## Mus musculus Prr14 – Proline-rich protein 14 [Q7TPN9]

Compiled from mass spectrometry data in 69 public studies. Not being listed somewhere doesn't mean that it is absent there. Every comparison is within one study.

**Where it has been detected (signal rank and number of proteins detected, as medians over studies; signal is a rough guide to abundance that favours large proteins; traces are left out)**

* naive CD4+ T cells | no. 1400 of 4200 (2 studies, 1200 to 1700)
* bEnd.3 cells | no. 1800 of 5600 (1 study)
* hepatoma cells | no. 2700 of 8600 (1 study)
* intestinal crypts | no. 2000 of 4100 (1 study)
* spleen B cells | no. 2400 of 5900 (2 studies, 2400 to 2500)
* glomeruli | no. 3300 of 9700 (1 study)
* brain endothelial cells | no. 2500 of 4900 (2 studies, 1200 to 3800)
* activated CD4+ T cells | no. 2500 of 4600 (2 studies, 2300 to 2700)
* paw skin | no. 3100 of 6900 (2 studies, 1900 to 4200)
* induced regulatory T cells | no. 2300 of 3800 (1 study)
* CD8 T cells | no. 3200 of 6800 (4 studies, 3000 to 4100)
* NIH-3T3 cells | no. 3200 of 6800 (1 study)
* CD4+ T cells | no. 3300 of 7200 (4 studies, 2800 to 3700)
* activated B cells | no. 3500 of 7800 (2 studies, 2900 to 4100)
* heart | no. 3000 of 5400 (2 studies, 2800 to 3200)
* peritoneal exudate cells | no. 2900 of 4700 (1 study)
* B cells | no. 3500 of 6800 (2 studies, 2600 to 4400)
* glomerulus | no. 3400 of 6300 (3 studies, 1700 to 4200)
* embryonic fibroblasts | no. 3900 of 8200 (3 studies, 3500 to 4000)
* thymus | no. 4100 of 7900 (2 studies, 3900 to 4300)
* embryonic stem cells | no. 3900 of 6800 (3 studies, 3100 to 4900)
* gonadal white adipocytes | no. 4100 of 7600 (1 study)
* primary myoblasts | no. 3700 of 6000 (1 study)
* lung | no. 4700 of 9100 (3 studies, 3300 to 6200)
* tenocytes | no. 3900 of 6200 (1 study)
* podocytes | no. 4300 of 7400 (1 study)
* colon epithelium (Mus musculus with Citrobacter rodentium) | no. 4000 of 6300 (1 study)
* T cells | no. 4200 of 6800 (2 studies, 3500 to 4800)
* spleen | no. 4800 of 8400 (4 studies, 2800 to 5900)
* RAW264.7 cells | no. 4200 of 6200 (1 study)
* colon | no. 5100 of 8800 (3 studies, 4100 to 5200)
* MIN6 cells | no. 5100 of 8300 (1 study)
* fibroblasts | no. 5000 of 7900 (1 study)
* colon epithelial cells | no. 4800 of 6800 (1 study)
* microglia | no. 5300 of 8300 (2 studies, 4000 to 6600)
* subcutaneous adipose tissue | no. 5500 of 8700 (1 study)
* visceral adipose tissue | no. 5800 of 8700 (1 study)
* BV-2 cells | no. 5700 of 8100 (1 study)

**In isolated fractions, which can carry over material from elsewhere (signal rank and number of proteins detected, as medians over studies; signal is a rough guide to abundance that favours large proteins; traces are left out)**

* bone marrow, membranes | no. 1100 of 8900 (1 study)

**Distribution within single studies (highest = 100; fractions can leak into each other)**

* microglia 100, BV-2 cells 24, cultured microglia 5

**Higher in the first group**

* MYCi361 vs untreated, both activated — primary B cells from mouse lymph nodes — 1.8× (n=3)
* Elp3 knockout vs control, both with 50 nM rapamycin — mouse EPP2 pancreatic cancer cells with doxycycline-induced Cas9 — 1.5× (n=5)
* Psmb7 knockout vs ROSA control knockout, both stimulated with LPS — RAW264.7-Dox-Cas9 mouse macrophage cells with Cas9 induced by doxycycline — 1.8× (n=3)

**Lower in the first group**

* LPS + IL-4 stimulation vs naive — primary B cells from mouse lymph nodes, activated in culture — 6× (n=3)
* activated vs naive — primary B cells from mouse lymph nodes — 3.3× (n=3)
* LPS and IL-4 (24 h) vs naive — CD19+ B cells sorted from lymph nodes of adult C57BL/6 mice — 2.8× (n=3)
* anti-CD40 + IL-4 (40 h) vs naive — B cells purified from lymph nodes of adult C57BL/6 mice — 3.9× (n=3)
* anti-IgM (40 h) vs naive — B cells purified from lymph nodes of adult C57BL/6 mice — 5.6× (n=3)
* anti-IgM + anti-CD40 (40 h) vs naive — B cells purified from lymph nodes of adult C57BL/6 mice — 5.5× (n=3)
* anti-IgM + anti-CD40 + IL-4 (40 h) vs naive — B cells purified from lymph nodes of adult C57BL/6 mice — 6.3× (n=3)
* anti-IgM + IL-4 (40 h) vs naive — B cells purified from lymph nodes of adult C57BL/6 mice — 5.9× (n=3)
* FOXO inhibitor vs none, both under mTOR inhibitor for 2 days — single pre-implantation mouse embryos — 1.7× (n=5)
* FOXO inhibitor vs none, both under mTOR inhibitor for 5 days — single pre-implantation mouse embryos — 1.8× (n=4)
* CD3/CD28 stimulation for 48 h vs not stimulated, Foxk1 knockout — CD8+ T cells from wild-type mice — 1.8× (n=4)
* wild-type C. rodentium-attached cells (6 dpi) vs uninfected — EpCAM+ colonic epithelial cells sorted from distal colon of C57BL/6 mice — 1.5× (n=3)
* CRM12 C. rodentium-attached cells (6 dpi) vs uninfected — EpCAM+ colonic epithelial cells sorted from distal colon of C57BL/6 mice — 1.5× (n=3)
* day 3 vs day 0 of reprogramming, wild-type — mouse embryonic fibroblasts and early iPSC colonies during reprogramming with Yamanaka factors — 2.1× (n=3)
* day 3 vs day 0 of reprogramming, CYLD-deficient — mouse embryonic fibroblasts and early iPSC colonies during reprogramming with Yamanaka factors — 1.9× (n=3)
* 4F mini-oocytes (day 21) vs in vivo fully grown oocytes — oocyte-like cells (mini-oocytes) induced in culture from mouse embryonic stem cells vs fully grown oocytes collected from ovaries of mice — 2× (n=3)
* LPS vs untreated, in ROSA control knockout cells — RAW264.7-Dox-Cas9 mouse macrophage cells with Cas9 induced by doxycycline — 1.9× (n=3)

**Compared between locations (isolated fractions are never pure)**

* nucleus vs whole cell input — mouse neural stem cells — 1.7× higher (n=4)

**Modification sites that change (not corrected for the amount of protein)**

* S123 phosphorylation (Q7TPN9): 4OHT induction of cRAF-ErT2 (2 h) vs non-induced, both with DMSO — Erk1-knockout, Erk2-null mouse embryonic stem cells expressing analogue-sensitive Erk2 Q103A and inducible cRAF-ErT2 — 1.5× lower (n=3)
* S135 phosphorylation (Q7TPN9): insulin (100 nM, 10 min) vs no insulin, in control cells — mouse 3T3-L1 adipocytes differentiated in culture — 4.1× higher (n=6)
* S135 phosphorylation (Q7TPN9): insulin (100 nM, 10 min) vs no insulin, in TNF-treated cells — mouse 3T3-L1 adipocytes differentiated in culture — 3.1× higher (n=4)
* S135 phosphorylation (Q7TPN9): insulin (100 nM, 10 min) vs no insulin, in MPQ-treated cells — mouse 3T3-L1 adipocytes differentiated in culture — 4.6× higher (n=4)
* S135 phosphorylation (Q7TPN9): insulin (100 nM, 10 min) vs no insulin, in antimycin A-treated cells — mouse 3T3-L1 adipocytes differentiated in culture — 3.6× higher (n=4); this study has 5 more such comparisons
* S140 phosphorylation (Q7TPN9): 6 h of epiblast-like cell induction vs untreated — mouse embryonic stem cells (E14TG2a) differentiated towards epiblast-like cells — 3.5× higher (n=4)
* S140 phosphorylation (Q7TPN9): 24 h of epiblast-like cell induction vs untreated — mouse embryonic stem cells (E14TG2a) differentiated towards epiblast-like cells — 3.8× higher (n=4)
* S140 phosphorylation (Q7TPN9): 4OHT induction of cRAF-ErT2 (2 h) vs non-induced, both with DMSO — Erk1-knockout, Erk2-null mouse embryonic stem cells expressing analogue-sensitive Erk2 Q103A and inducible cRAF-ErT2 — 1.4× lower (n=3)
* S140 phosphorylation (Q7TPN9): day 3 vs day 1 after plating, Erk1 R84H — mouse NIH3T3 cell clones stably expressing human Erk1 — 2.2× lower (n=3)
* S307 phosphorylation (Q7TPN9): insulin (100 nM, 10 min) vs no insulin, in control cells — mouse 3T3-L1 adipocytes differentiated in culture — 2.8× lower (n=6)
* S43 phosphorylation (Q7TPN9): cisplatin (5 µM, 4 h) vs untreated — mouse embryonic stem cells grown in SILAC medium — 1.7× lower (n=6)
* S43 phosphorylation (Q7TPN9): etoposide (0.5 µM, 4 h) vs untreated — mouse embryonic stem cells grown in SILAC medium — 3.6× lower (n=2)